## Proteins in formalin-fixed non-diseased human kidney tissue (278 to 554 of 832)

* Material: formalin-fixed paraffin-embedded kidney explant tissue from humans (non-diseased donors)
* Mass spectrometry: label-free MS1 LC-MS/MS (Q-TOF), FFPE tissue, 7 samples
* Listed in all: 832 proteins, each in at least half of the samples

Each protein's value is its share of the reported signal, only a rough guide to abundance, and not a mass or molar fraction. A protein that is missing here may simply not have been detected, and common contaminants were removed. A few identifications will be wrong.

* CFL1 [P23528] | 0.054%
* LYZ [P61626] | 0.054%
* AK2 [P54819] | 0.053%
* SERPINC1 [P01008] | 0.053%
* COL6A2 [P12110] | 0.053%
* NNT [Q13423] | 0.053%
* NEMF [O60524] | 0.052%
* DYNC1H1 [Q14204] | 0.052%
* CLU [P10909] | 0.051%
* PTER [Q96BW5] | 0.05%
* ALDH1B1 [P30837] | 0.049%
* AKR7A3 [O95154] | 0.049%
* GGT5 [P36269] | 0.049%
* H2AC7 [P20671] | 0.049%
* CALB1 [P05937] | 0.049%
* HSPA1L [P34931] | 0.048%
* NID1 [P14543] | 0.048%
* IGLC1 [P0CG04] | 0.048%
* DPYS [Q14117] | 0.047%
* LRPPRC [P42704] | 0.047%
* AMBP [P02760] | 0.046%
* CUBN [O60494] | 0.046%
* ADH1B [P00325] | 0.046%
* HSPA2 [P54652] | 0.046%
* C9 [P02748] | 0.046%
* FN1 [P02751] | 0.046%
* PCBP1 [Q15365] | 0.045%
* FAH [P16930] | 0.045%
* RPS4X [P62701] | 0.045%
* COX4I1 [P13073] | 0.044%
* IVD [P26440] | 0.044%
* Q7Z6K2 (Putative triosephosphate isomerase-like protein LOC286016) | 0.044%
* TGM2 [P21980] | 0.044%
* H3-3A [P84243] | 0.044%
* EMILIN1 [Q9Y6C2] | 0.043%
* PEPD [P12955] | 0.043%
* FTH1 [P02794] | 0.043%
* SYNE1 [Q8NF91] | 0.043%
* LMNB2 [Q03252] | 0.042%
* BRMS1L [Q5PSV4] | 0.042%
* BLVRB [P30043] | 0.042%
* GOT1 [P17174] | 0.042%
* DNPH1 [O43598] | 0.042%
* MVP [Q14764] | 0.042%
* SUCLA2 [Q9P2R7] | 0.041%
* SLC4A1 [P02730] | 0.041%
* HIBADH [P31937] | 0.04%
* NME2P1 [O60361] | 0.04%
* GSTK1 [Q9Y2Q3] | 0.04%
* ESD [P10768] | 0.04%
* PLEC [Q15149] | 0.04%
* VDAC1 [P21796] | 0.04%
* PDHB [P11177] | 0.04%
* APOE [P02649] | 0.039%
* S100A6 [P06703] | 0.039%
* TMEM43 [Q9BTV4] | 0.039%
* COX6C [P09669] | 0.038%
* CLIC1 [O00299] | 0.038%
* CHDH [Q8NE62] | 0.038%
* EIF5A [P63241] | 0.038%
* LAP3 [P28838] | 0.038%
* PSAT1 [Q9Y617] | 0.038%
* HSD11B2 [P80365] | 0.038%
* GNB1 [P62873] | 0.038%
* MTHFD1 [P11586] | 0.037%
* HINT1 [P49773] | 0.037%
* SNRPD3 [P62318] | 0.037%
* SLC4A4 [Q9Y6R1] | 0.037%
* ACADSB [P45954] | 0.037%
* SDHB [P21912] | 0.037%
* GSTA2 [P09210] | 0.036%
* RPL13 [P26373] | 0.036%
* DHRS4 [Q9BTZ2] | 0.036%
* DDTL [A6NHG4] | 0.036%
* WDR1 [O75083] | 0.036%
* NIPSNAP1 [Q9BPW8] | 0.035%
* ATP6V1B1 [P15313] | 0.035%
* TPM2 [P07951] | 0.035%
* IQGAP1 [P46940] | 0.035%
* ACTR2 [P61160] | 0.035%
* ACAA1 [P09110] | 0.035%
* LAMC1 [P11047] | 0.035%
* HSP90AB3P [Q58FF7] | 0.035%
* ADH5 [P11766] | 0.035%
* RPL4 [P36578] | 0.034%
* NEB [P20929] | 0.034%
* RPL10L [Q96L21] | 0.034%
* RPS16 [P62249] | 0.034%
* ILF3 [Q12906] | 0.034%
* YWHAZ [P63104] | 0.034%
* ACADS [P16219] | 0.034%
* NAPG [Q99747] | 0.034%
* AHSG [P02765] | 0.034%
* NAT8 [Q9UHE5] | 0.034%
* PRPH [P41219] | 0.034%
* CANX [P27824] | 0.034%
* ACOX1 [Q15067] | 0.033%
* SLC3A2 [P08195] | 0.033%
* IGKV3-20 [P01619] | 0.033%
* UMOD [P07911] | 0.033%
* PPIB [P23284] | 0.033%
* NME1 [P15531] | 0.033%
* P4HB [P07237] | 0.032%
* PGLS [O95336] | 0.032%
* HNRNPU [Q00839] | 0.032%
* FTCD [O95954] | 0.032%
* IGHM [P01871] | 0.032%
* ATP5PD [O75947] | 0.032%
* DPYSL2 [Q16555] | 0.032%
* ATP5F1D [P30049] | 0.032%
* ATP5PB [P24539] | 0.032%
* BBOX1 [O75936] | 0.031%
* MYL12A [P19105] | 0.031%
* DPP4 [P27487] | 0.031%
* ECI1 [P42126] | 0.031%
* RACK1 [P63244] | 0.031%
* PDHA1 [P08559] | 0.03%
* ACTC1 [P68032] | 0.03%
* PSME1 [Q06323] | 0.03%
* RPS25 [P62851] | 0.03%
* MYL6B [P14649] | 0.03%
* GSTM3 [P21266] | 0.03%
* PDIA3 [P30101] | 0.03%
* NDUFS2 [O75306] | 0.03%
* ALDH1L1 [O75891] | 0.029%
* PTGR1 [Q14914] | 0.029%
* UGT1A10 [Q9HAW8] | 0.029%
* CYB5R3 [P00387] | 0.029%
* FABP3 [P05413] | 0.029%
* APRT [P07741] | 0.029%
* VWA1 [Q6PCB0] | 0.029%
* PTBP1 [P26599] | 0.029%
* ANXA7 [P20073] | 0.029%
* CCT4 [P50991] | 0.028%
* NONO [Q15233] | 0.028%
* TPP1 [O14773] | 0.028%
* MTARC2 [Q969Z3] | 0.028%
* AOC2 [O75106] | 0.027%
* GSTA3 [Q16772] | 0.027%
* NPM1 [P06748] | 0.027%
* HMGB1P1 [B2RPK0] | 0.027%
* CTSB [P07858] | 0.027%
* RPS18 [P62269] | 0.027%
* RPL14 [P50914] | 0.027%
* RPL6 [Q02878] | 0.026%
* HSDL2 [Q6YN16] | 0.026%
* GLRX [P35754] | 0.026%
* SFPQ [P23246] | 0.026%
* HNRNPM [P52272] | 0.026%
* ITGA6 [P23229] | 0.026%
* XRCC5 [P13010] | 0.025%
* PSMA1 [P25786] | 0.025%
* H2BC4 [P62807] | 0.025%
* HSP90AB2P [Q58FF8] | 0.025%
* LDHAL6A [Q6ZMR3] | 0.025%
* LAMB2 [P55268] | 0.025%
* RPS2 [P15880] | 0.025%
* ACOT1 [Q86TX2] | 0.025%
* RHOA [P61586] | 0.025%
* CNN1 [P51911] | 0.024%
* GALM [Q96C23] | 0.024%
* P62158 (Calmodulin) | 0.024%
* PDIA6 [Q15084] | 0.024%
* DLAT [P10515] | 0.024%
* UGT1A9 [O60656] | 0.024%
* LGALS1 [P09382] | 0.024%
* A1BG [P04217] | 0.024%
* QDPR [P09417] | 0.024%
* TALDO1 [P37837] | 0.024%
* RPS20 [P60866] | 0.024%
* EPHX1 [P07099] | 0.024%
* LUM [P51884] | 0.024%
* ATP6V1E1 [P36543] | 0.024%
* BPHL [Q86WA6] | 0.024%
* EEF1G [P26641] | 0.023%
* MTCH2 [Q9Y6C9] | 0.023%
* CALD1 [Q05682] | 0.023%
* NDUFA9 [Q16795] | 0.023%
* TRAP1 [Q12931] | 0.023%
* GDI1 [P31150] | 0.023%
* NQO2 [P16083] | 0.023%
* RAP1A [P62834] | 0.023%
* HNRNPC [P07910] | 0.023%
* PSAP [P07602] | 0.023%
* HNRNPA3 [P51991] | 0.022%
* HNRNPCL1 [O60812] | 0.022%
* UQCRFS1P1 [P0C7P4] | 0.022%
* RPL7 [P18124] | 0.022%
* DMGDH [Q9UI17] | 0.022%
* ISOC2 [Q96AB3] | 0.022%
* RPL8 [P62917] | 0.022%
* NDUFA13 [Q9P0J0] | 0.022%
* ARPC4 [P59998] | 0.022%
* NSFL1C [Q9UNZ2] | 0.022%
* AHNAK [Q09666] | 0.022%
* ATP6V1B2 [P21281] | 0.022%
* BHMT2 [Q9H2M3] | 0.022%
* VAT1 [Q99536] | 0.022%
* CDC14A [Q9UNH5] | 0.022%
* ALAD [P13716] | 0.021%
* UBE2N [P61088] | 0.021%
* S100A11 [P31949] | 0.021%
* GSTO1 [P78417] | 0.021%
* NARS1 [O43776] | 0.021%
* GLOD4 [Q9HC38] | 0.021%
* H2AZ2 [Q71UI9] | 0.021%
* XRCC6 [P12956] | 0.021%
* OBSCN [Q5VST9] | 0.021%
* PREX1 [Q8TCU6] | 0.021%
* GSTM1 [P09488] | 0.021%
* SFXN1 [Q9H9B4] | 0.02%
* CALR [P27797] | 0.02%
* RPS7 [P62081] | 0.02%
* ST13 [P50502] | 0.02%
* TPM4 [P67936] | 0.02%
* ANXA1 [P04083] | 0.02%
* CISD1 [Q9NZ45] | 0.02%
* ATP5MF [P56134] | 0.019%
* HMGCL [P35914] | 0.019%
* SEPTIN2 [Q15019] | 0.019%
* AKR7A2 [O43488] | 0.019%
* CAND1 [Q86VP6] | 0.019%
* SMARCAL1 [Q9NZC9] | 0.019%
* MPST [P25325] | 0.019%
* APCS [P02743] | 0.019%
* IMMT [Q16891] | 0.019%
* ATP5ME [P56385] | 0.019%
* RAB11A [P62491] | 0.019%
* FAM151A [Q8WW52] | 0.018%
* CAPN1 [P07384] | 0.018%
* RPL15 [P61313] | 0.018%
* CCT5 [P48643] | 0.018%
* AP2B1 [P63010] | 0.018%
* FMO1 [Q01740] | 0.018%
* CLIC4 [Q9Y696] | 0.018%
* SLC25A1 [P53007] | 0.018%
* PDXK [O00764] | 0.018%
* AGRN [O00468] | 0.018%
* LCP1 [P13796] | 0.018%
* PSME2 [Q9UL46] | 0.018%
* PTMS [P20962] | 0.018%
* NDUFV1 [P49821] | 0.018%
* RPL7A [P62424] | 0.017%
* HSP90B2P [Q58FF3] | 0.017%
* RPS9 [P46781] | 0.017%
* EIF4A1 [P60842] | 0.017%
* SERPING1 [P05155] | 0.017%
* ALDH5A1 [P51649] | 0.017%
* ATP5F1EP2 [Q5VTU8] | 0.017%
* VPS35 [Q96QK1] | 0.017%
* MCCC2 [Q9HCC0] | 0.017%
* FAHD1 [Q6P587] | 0.017%
* MYO6 [Q9UM54] | 0.017%
* AOC3 [Q16853] | 0.017%
* CCT7 [Q99832] | 0.017%
* RPSA [P08865] | 0.017%
* ATP6V1G1 [O75348] | 0.017%
* RPL3 [P39023] | 0.017%
* PPA2 [Q9H2U2] | 0.017%
* MACROH2A2 [Q9P0M6] | 0.017%
* RPL3L [Q92901] | 0.017%
* NDUFA10 [O95299] | 0.017%
* PFKM [P08237] | 0.016%
* PCYOX1 [Q9UHG3] | 0.016%
* CPQ [Q9Y646] | 0.016%
* GDI2 [P50395] | 0.016%
* CYC1 [P08574] | 0.016%
* GSS [P48637] | 0.016%
* CRMP1 [Q14194] | 0.016%
* KRT7 [P08729] | 0.016%
* NDUFAB1 [O14561] | 0.016%
* MATR3 [P43243] | 0.016%
* DOCK10 [Q96BY6] | 0.016%
* AK3 [Q9UIJ7] | 0.016%
* RBP4 [P02753] | 0.016%
* ACOT13 [Q9NPJ3] | 0.016%
* TNC [P24821] | 0.016%